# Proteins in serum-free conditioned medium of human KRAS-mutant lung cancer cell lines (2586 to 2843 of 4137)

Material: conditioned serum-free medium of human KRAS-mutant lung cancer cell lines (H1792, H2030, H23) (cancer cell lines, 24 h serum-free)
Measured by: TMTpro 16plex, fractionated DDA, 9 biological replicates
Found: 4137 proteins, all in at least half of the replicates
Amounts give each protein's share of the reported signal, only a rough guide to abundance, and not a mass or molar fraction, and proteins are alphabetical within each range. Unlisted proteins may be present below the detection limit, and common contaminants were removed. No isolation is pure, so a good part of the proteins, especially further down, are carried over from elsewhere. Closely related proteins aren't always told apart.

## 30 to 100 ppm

| Symbol | Protein name | Annotated in |
| --- | --- | --- |
| AACS | Acetoacetyl-CoA synthetase | cytoplasm and cytosol |
| AAK1 | AP2-associated protein kinase 1 | cell membrane and membrane |
| ABHD10 | Palmitoyl-protein thioesterase ABHD10, mitochondrial | mitochondrion |
| ABRAXAS2 | BRISC complex subunit Abraxas 2 | cytoplasm and nucleus |
| ADNP | Activity-dependent neuroprotector homeobox protein | nucleus and chromosome |
| AGR2 | Anterior gradient protein 2 homolog | secreted and endoplasmic reticulum |
| AHCYL1 | S-adenosylhomocysteine hydrolase-like protein 1 | endoplasmic reticulum and cytoplasm |
| AIDA | Axin interactor, dorsalization-associated protein |  |
| AKT1S1 | Proline-rich AKT1 substrate 1 | cytoplasm and cytosol |
| ALAD | Delta-aminolevulinic acid dehydratase | cytoplasm and cytosol |
| ALDH2 | Aldehyde dehydrogenase, mitochondrial | mitochondrion |
| ANKFY1 | Rabankyrin-5 | cytoplasm and endosome membrane |
| ANXA8L1 | Annexin A8-like protein 1 |  |
| AP3S1 | AP-3 complex subunit sigma-1 | Golgi and cytoplasmic vesicle membrane |
| APOBEC3C | DNA dC->dU-editing enzyme APOBEC-3C | nucleus and cytoplasm |
| ARF5 | ADP-ribosylation factor 5 | Golgi and cytoplasm |
| ARHGAP17 | Rho GTPase-activating protein 17 | membrane and cytoplasm |
| ARIH2 | E3 ubiquitin-protein ligase ARIH2 | nucleus and cytoplasm |
| ARL2 | ADP-ribosylation factor-like protein 2 | mitochondrion and cytoplasm |
| ARL3 | ADP-ribosylation factor-like protein 3 | Golgi and cytoplasm |
| ASF1A | Histone chaperone ASF1A | nucleus and chromosome |
| ATL3 | Atlastin-3 | endoplasmic reticulum |
| ATP1B1 | Sodium/potassium-transporting ATPase subunit beta-1 | cell membrane and apical cell membrane |
| BLOC1S2 | Biogenesis of lysosome-related organelles complex 1 subunit 2 | cytoplasm and cytoskeleton |
| BMP4 | Bone morphogenetic protein 4 | secreted and extracellular space |
| C1GALT1C1 | C1GALT1-specific chaperone 1 | membrane |
| C2orf49 | Ashwin | nucleus |
| CASC3 | Protein CASC3 | cytoplasm and perinuclear region |
| CASP8 | Caspase-8 | cytoplasm and nucleus |
| CCZ1B | Vacuolar fusion protein CCZ1 homolog B | lysosome |
| CD248 | Endosialin | membrane |
| CD81 | CD81 antigen | cell membrane and basolateral cell membrane |
| CDC27 | Cell division cycle protein 27 homolog | nucleus and cytoplasm |
| CDCA3 | Cell division cycle-associated protein 3 | cytoplasm and cytosol |
| CFAP20 | Cilia- and flagella-associated protein 20 | nucleus and cytoplasm |
| CFI | Complement factor I | secreted and extracellular space |
| CHMP2B | Charged multivesicular body protein 2b | cytoplasm and cytosol |
| CIAO1 | Probable cytosolic iron-sulfur protein assembly protein CIAO1 | cytoplasm |
| CKAP4 | Cytoskeleton-associated protein 4 | endoplasmic reticulum and cell membrane |
| CKS1B | Cyclin-dependent kinases regulatory subunit 1 |  |
| CNPY3 | Protein canopy homolog 3 | endoplasmic reticulum |
| COG6 | Conserved oligomeric Golgi complex subunit 6 | Golgi |
| COMMD8 | COMM domain-containing protein 8 | cytoplasm and nucleus |
| COPS7B | COP9 signalosome complex subunit 7b | cytoplasm and nucleus |
| CRIP2 | Cysteine-rich protein 2 |  |
| CST1 | Cystatin-SN | secreted |
| CST2 | Cystatin-SA | secreted |
| CTBP2 | C-terminal-binding protein 2 | nucleus and synapse |
| CUL4A | Cullin-4A |  |
| CYB5A | Cytochrome b5 | endoplasmic reticulum and microsome membrane |
| CYB5R2 | NADH-cytochrome b5 reductase 2 |  |
| DDX19A | ATP-dependent RNA helicase DDX19A | cytoplasm and nucleus |
| DENND10 | DENN domain-containing protein 10 | late endosome |
| DHX29 | ATP-dependent RNA helicase DHX29 | cytoplasm |
| DLGAP4 | Disks large-associated protein 4 | membrane |
| DLK2 | Protein delta homolog 2 | membrane |
| DOHH | Deoxyhypusine hydroxylase |  |
| DPH5 | Diphthine methyl ester synthase |  |
| DPY30 | Protein dpy-30 homolog | nucleus and Golgi |
| DYNLL2 | Dynein light chain 2, cytoplasmic | cytoplasm and cytoskeleton |
| EHBP1 | EH domain-binding protein 1 | cytoplasm and membrane |
| EHBP1L1 | EH domain-binding protein 1-like protein 1 | endosome |
| EIF2B5 | Translation initiation factor eIF2B subunit epsilon | cytoplasm and cytosol |
| ENSEMBL:ENSBTAP00000038329 | (Bos taurus) 9 kDa protein |  |
| ENTPD6 | Ectonucleoside triphosphate diphosphohydrolase 6 | Golgi and secreted |
| EPHB4 | Ephrin type-B receptor 4 | cell membrane |
| EPN1 | Epsin-1 | cytoplasm and cell membrane |
| EPPK1 | Epiplakin | cytoplasm and cytoskeleton |
| ERI1 | 3'-5' exoribonuclease 1 | cytoplasm and nucleus |
| EXOSC4 | Exosome complex component RRP41 | cytoplasm and nucleus |
| EXOSC5 | Exosome complex component RRP46 | nucleus and nucleolus |
| FBLIM1 | Filamin-binding LIM protein 1 | cell junction and focal adhesion |
| FKBP7 | Peptidyl-prolyl cis-trans isomerase FKBP7 | endoplasmic reticulum |
| FLOT1 | Flotillin-1 | cell membrane and endosome |
| GATAD2B | Transcriptional repressor p66-beta | nucleus and chromosome |
| GCFC2 | Intron Large complex component GCFC2 | nucleus and nucleoplasm |
| GLRX | Glutaredoxin-1 | cytoplasm |
| GNB1 | Guanine nucleotide-binding protein G(I)/G(S)/G(T) subunit beta-1 |  |
| GNG5 | Guanine nucleotide-binding protein G(I)/G(S)/G(O) subunit gamma-5 | cell membrane |
| GPRC5A | Retinoic acid-induced protein 3 | cell membrane and cytoplasmic vesicle membrane |
| GPRIN1 | G protein-regulated inducer of neurite outgrowth 1 | cell membrane and cell projection |
| GTF3C4 | General transcription factor 3C polypeptide 4 | nucleus |
| HABP4 | Intracellular hyaluronan-binding protein 4 | nucleus and cytoplasm |
| HEATR3 | HEAT repeat-containing protein 3 |  |
| HGFAC | Hepatocyte growth factor activator serine protease | secreted |
| HIRIP3 | HIRA-interacting protein 3 | nucleus |
| HPDL | 4-hydroxyphenylpyruvate dioxygenase-like protein | mitochondrion |
| IFT25 | Intraflagellar transport protein 25 homolog | cell projection and cilium |
| IFT27 | Intraflagellar transport protein 27 homolog | cell projection and cilium |
| IKBKG | NF-kappa-B essential modulator | cytoplasm and nucleus |
| IL6 | Interleukin-6 | secreted |
| IMUP | Immortalization up-regulated protein | nucleus |
| INPP1 | Inositol polyphosphate 1-phosphatase |  |
| IPO11 | Importin-11 | cytoplasm and nucleus |
| IRF2BP2 | Interferon regulatory factor 2-binding protein 2 | cytoplasm and nucleus |
| IVL | Involucrin | cytoplasm |
| JUNB | Transcription factor JunB | nucleus |
| JUND | Transcription factor JunD | nucleus |
| KIAA1217 | Sickle tail protein homolog | cytoplasm and cytoskeleton |
| KIF2A | Kinesin-like protein KIF2A | cytoplasm and cytoskeleton |
| KNSTRN | Small kinetochore-associated protein | nucleus and chromosome |
| KRI1 | Protein KRI1 homolog |  |
| LANCL2 | LanC-like protein 2 | nucleus and cytoplasm |
| LOXL1 | Lysyl oxidase homolog 1 | secreted and extracellular space |
| LTV1 | Protein LTV1 homolog | cytoplasm |
| M6PR | Cation-dependent mannose-6-phosphate receptor | lysosome |
| MAD1L1 | Mitotic spindle assembly checkpoint protein MAD1 | nucleus and chromosome |
| MAMDC2 | MAM domain-containing protein 2 | secreted and extracellular space |
| MATN3 | Matrilin-3 | secreted |
| MBD3 | Methyl-CpG-binding domain protein 3 | nucleus and chromosome |
| MEMO1 | Protein MEMO1 |  |
| MFAP2 | Microfibrillar-associated protein 2 | secreted and extracellular space |
| MGAT4B | Alpha-1,3-mannosyl-glycoprotein 4-beta-N-acetylglucosaminyltransferase B | Golgi |
| MICA | MHC class I polypeptide-related sequence A | cell membrane and cytoplasm |
| MICALL1 | MICAL-like protein 1 | recycling endosome membrane and late endosome membrane |
| MIEN1 | Migration and invasion enhancer 1 | cytoplasm and cytosol |
| MLEC | Malectin | endoplasmic reticulum |
| MPHOSPH6 | M-phase phosphoprotein 6 | nucleus and nucleolus |
| MRPL49 | Large ribosomal subunit protein mL49 | mitochondrion |
| MRRF | Ribosome-recycling factor, mitochondrial | mitochondrion |
| MTR | Methionine synthase | cytoplasm |
| MUC1 | Mucin-1 | apical cell membrane and secreted |
| MYL9 | Myosin regulatory light polypeptide 9 | cytoplasm and cytoskeleton |
| MYO1B | Unconventional myosin-Ib |  |
| MYO1E | Unconventional myosin-Ie | cytoplasm and cytoskeleton |
| NCBP3 | Nuclear cap-binding protein subunit 3 | nucleus and cytoplasm |
| NCOA5 | Nuclear receptor coactivator 5 | nucleus |
| NDUFAF2 | NADH dehydrogenase [ubiquinone] 1 alpha subcomplex assembly factor 2 | mitochondrion |
| NDUFS6 | NADH dehydrogenase [ubiquinone] iron-sulfur protein 6, mitochondrial | mitochondrion |
| NDUFV2 | NADH dehydrogenase [ubiquinone] flavoprotein 2, mitochondrial | mitochondrion |
| NECAP2 | Adaptin ear-binding coat-associated protein 2 | cytoplasmic vesicle and clathrin-coated vesicle membrane |
| NEDD4L | E3 ubiquitin-protein ligase NEDD4-like | cytoplasm and Golgi |
| NEGR1 | Neuronal growth regulator 1 | cell membrane |
| NELFA | Negative elongation factor A | nucleus |
| NHP2 | H/ACA ribonucleoprotein complex subunit 2 | nucleus and nucleolus |
| NIT1 | Deaminated glutathione amidase | mitochondrion and cytoplasm |
| NOL10 | Nucleolar protein 10 | nucleus and nucleolus |
| NOL11 | Nucleolar protein 11 | nucleus and nucleolus |
| NOL3 | Nucleolar protein 3 | nucleus and nucleolus |
| NOSIP | Nitric oxide synthase-interacting protein | cytoplasm and nucleus |
| NRG1 | Pro-neuregulin-1, membrane-bound isoform | cell membrane and secreted |
| NT5C2 | Cytosolic purine 5'-nucleotidase | cytoplasm and cytosol |
| NUDT16 | U8 snoRNA-decapping enzyme | nucleus and nucleoplasm |
| NUDT19 | Acyl-coenzyme A diphosphatase NUDT19 | peroxisome |
| NUMB | Protein numb homolog | cell membrane and endosome membrane |
| NUP62 | Nuclear pore glycoprotein p62 | nucleus and nuclear pore complex |
| NXF1 | Nuclear RNA export factor 1 | nucleus and nucleoplasm |
| OCIAD1 | OCIA domain-containing protein 1 | endosome |
| OGDH | 2-oxoglutarate dehydrogenase complex component E1 | mitochondrion and nucleus |
| OPLAH | 5-oxoprolinase | cytoplasm and cytosol |
| ORC2 | Origin recognition complex subunit 2 | nucleus |
| PAIP2 | Polyadenylate-binding protein-interacting protein 2 | cytoplasm |
| PAK1 | Serine/threonine-protein kinase PAK 1 | cytoplasm and cell junction |
| PAK1IP1 | p21-activated protein kinase-interacting protein 1 | nucleus and nucleolus |
| PAMR1 | Inactive serine protease PAMR1 | secreted |
| PARVA | Alpha-parvin | cell junction and focal adhesion |
| PCDH7 | Protocadherin-7 | cell membrane |
| PCYT2 | Ethanolamine-phosphate cytidylyltransferase |  |
| PELO | Protein pelota homolog | cytoplasm |
| PELP1 | Proline-, glutamic acid- and leucine-rich protein 1 | nucleus and nucleolus |
| PHLDB2 | Pleckstrin homology-like domain family B member 2 | cytoplasm and cell cortex |
| POMP | Proteasome maturation protein | cytoplasm and cytosol |
| PPP1R14B | Protein phosphatase 1 regulatory subunit 14B | cytoplasm |
| PPP1R9B | Neurabin-2 | cytoplasm and cytoskeleton |
| PPP2CA | Serine/threonine-protein phosphatase 2A catalytic subunit alpha isoform | cytoplasm and nucleus |
| PPP2CB | Serine/threonine-protein phosphatase 2A catalytic subunit beta isoform | cytoplasm and nucleus |
| PPP2R5E | Serine/threonine-protein phosphatase 2A 56 kDa regulatory subunit epsilon isoform | cytoplasm |
| PPP4R1 | Serine/threonine-protein phosphatase 4 regulatory subunit 1 |  |
| PRKAA1 | 5'-AMP-activated protein kinase catalytic subunit alpha-1 | cytoplasm and nucleus |
| PRPS1 | Ribose-phosphate pyrophosphokinase 1 |  |
| PSMF1 | Proteasome inhibitor PI31 subunit | cytoplasm and endoplasmic reticulum |
| PSMG1 | Proteasome assembly chaperone 1 | cytoplasm and endoplasmic reticulum |
| PSMG3 | Proteasome assembly chaperone 3 |  |
| PTGES2 | Prostaglandin E synthase 2 | Golgi and cytoplasm |
| PUM1 | Pumilio homolog 1 | cytoplasm and p-body |
| PUM3 | Pumilio homolog 3 | nucleus and nucleolus |
| PUS1 | Pseudouridylate synthase 1 homolog | mitochondrion and nucleus |
| RAB3GAP1 | Rab3 GTPase-activating protein catalytic subunit | cytoplasm and endoplasmic reticulum |
| RABEP1 | Rab GTPase-binding effector protein 1 | cytoplasm and early endosome |
| RABGGTB | Geranylgeranyl transferase type-2 subunit beta |  |
| RANBP6 | Ran-binding protein 6 | cytoplasm and nucleus |
| RAP2B | Ras-related protein Rap-2b | recycling endosome membrane |
| RB1 | Retinoblastoma-associated protein | nucleus and cytoplasm |
| RBM15 | RNA-binding protein 15 | nucleus and nucleoplasm |
| RBM26 | RNA-binding protein 26 |  |
| RBM27 | RNA-binding protein 27 | cytoplasm and nucleus |
| RBM33 | RNA-binding protein 33 | nucleus and cytoplasm |
| RGS10 | Regulator of G-protein signaling 10 | cytoplasm and cytosol |
| RHEB | GTP-binding protein Rheb | endomembrane system and lysosome |
| RHOA | Transforming protein RhoA | cell membrane and cytoplasm |
| RNASE4 | Ribonuclease 4 | secreted |
| RNASEH2A | Ribonuclease H2 subunit A | nucleus |
| RNF213 | E3 ubiquitin-protein ligase RNF213 | cytoplasm and cytosol |
| RPE | Ribulose-phosphate 3-epimerase |  |
| RPL26 | Large ribosomal subunit protein uL24 | cytoplasm |
| RPL36A | Large ribosomal subunit protein eL42 | cytoplasm |
| RPUSD2 | Pseudouridylate synthase RPUSD2 |  |
| RTCA | RNA 3'-terminal phosphate cyclase | nucleus and nucleoplasm |
| S100P | Protein S100-P | nucleus and cytoplasm |
| SAMHD1 | Deoxynucleoside triphosphate triphosphohydrolase SAMHD1 | nucleus and chromosome |
| SCYL2 | SCY1-like protein 2 | cytoplasmic vesicle and clathrin-coated vesicle |
| SDAD1 | Protein SDA1 homolog | nucleus and nucleolus |
| SEMA3B | Semaphorin-3B | secreted and endoplasmic reticulum |
| SEMA4C | Semaphorin-4C | postsynaptic density membrane and cytoplasmic vesicle |
| SFRP1 | Secreted frizzled-related protein 1 | secreted |
| SH3PXD2B | SH3 and PX domain-containing protein 2B | cytoplasm and cell projection |
| SIRPA | Tyrosine-protein phosphatase non-receptor type substrate 1 | membrane |
| SLC16A1 | Monocarboxylate transporter 1 | cell membrane and basolateral cell membrane |
| SLC2A1 | Solute carrier family 2, facilitated glucose transporter member 1 | cell membrane and melanosome |
| SLIRP | SRA stem-loop-interacting RNA-binding protein, mitochondrial | mitochondrion and nucleus |
| SNX27 | Sorting nexin-27 | early endosome membrane and cytoplasm |
| SNX5 | Sorting nexin-5 | endosome and early endosome |
| SORBS3 | Vinexin | cell junction and cytoplasm |
| SORT1 | Sortilin | Golgi and endosome membrane |
| SPC24 | Kinetochore protein Spc24 | nucleus and chromosome |
| SRXN1 | Sulfiredoxin-1 | cytoplasm |
| STK26 | Serine/threonine-protein kinase 26 | cytoplasm and Golgi |
| STK39 | STE20/SPS1-related proline-alanine-rich protein kinase | cytoplasm and nucleus |
| STXBP2 | Syntaxin-binding protein 2 |  |
| SUCLG1 | Succinate--CoA ligase [ADP/GDP-forming] subunit alpha, mitochondrial | mitochondrion |
| SUGP1 | SURP and G-patch domain-containing protein 1 | nucleus |
| SURF6 | Surfeit locus protein 6 | nucleus and nucleoplasm |
| TACC1 | Transforming acidic coiled-coil-containing protein 1 | cytoplasm and nucleus |
| TACSTD2 | Tumor-associated calcium signal transducer 2 | membrane |
| TARDBP | TAR DNA-binding protein 43 | nucleus and cytoplasm |
| TFIP11 | Tuftelin-interacting protein 11 | cytoplasm and nucleus |
| THOC3 | THO complex subunit 3 | nucleus |
| THOC6 | THO complex subunit 6 | nucleus |
| TIMM50 | Mitochondrial import inner membrane translocase subunit TIM50 | mitochondrion and nucleus |
| TMEM106B | Transmembrane protein 106B | late endosome membrane and lysosome |
| TMF1 | TATA element modulatory factor | cytoplasm and nucleus |
| TMX1 | Thioredoxin-related transmembrane protein 1 | endoplasmic reticulum and mitochondrion |
| TRIM16 | Tripartite motif-containing protein 16 | cytoplasm |
| TRIP13 | Pachytene checkpoint protein 2 homolog |  |
| TSPYL1 | Testis-specific Y-encoded-like protein 1 | nucleus and nucleolus |
| TUBB2A | Tubulin beta-2A chain | cytoplasm and cytoskeleton |
| TUBG1 | Tubulin gamma-1 chain | cytoplasm and cytoskeleton |
| TYMP | Thymidine phosphorylase |  |
| UBA5 | Ubiquitin-like modifier-activating enzyme 5 | cytoplasm and nucleus |
| UBE2E1 | Ubiquitin-conjugating enzyme E2 E1 | nucleus |
| UBE2T | Ubiquitin-conjugating enzyme E2 T | nucleus |
| UBXN4 | UBX domain-containing protein 4 | endoplasmic reticulum and nucleus |
| UPF2 | Regulator of nonsense transcripts 2 | cytoplasm and perinuclear region |
| URI1 | Unconventional prefoldin RPB5 interactor 1 | nucleus and cytoplasm |
| USP11 | Ubiquitin carboxyl-terminal hydrolase 11 | nucleus and cytoplasm |
| UTP3 | Something about silencing protein 10 | nucleus and nucleolus |
| VAC14 | Protein VAC14 homolog | endosome membrane and microsome membrane |
| VPS25 | Vacuolar protein-sorting-associated protein 25 | cytoplasm and endosome membrane |
| VPS26B | Vacuolar protein sorting-associated protein 26B | cytoplasm and membrane |
| VPS37B | Vacuolar protein sorting-associated protein 37B | late endosome membrane |
| WDR4 | tRNA (guanine-N(7)-)-methyltransferase non-catalytic subunit WDR4 | nucleus and chromosome |
| WDR45B | WD repeat domain phosphoinositide-interacting protein 3 | preautophagosomal structure and lysosome |
| WFDC2 | WAP four-disulfide core domain protein 2 | secreted |
| WRNIP1 | ATPase WRNIP1 | nucleus and cytoplasm |
| YTHDC1 | YTH domain-containing protein 1 | nucleus |
| YTHDF2 | YTH domain-containing family protein 2 | cytoplasm and cytosol |
| YWHAE | 14-3-3 protein epsilon | nucleus and cytoplasm |
| ZW10 | Centromere/kinetochore protein zw10 homolog | cytoplasm and endoplasmic reticulum |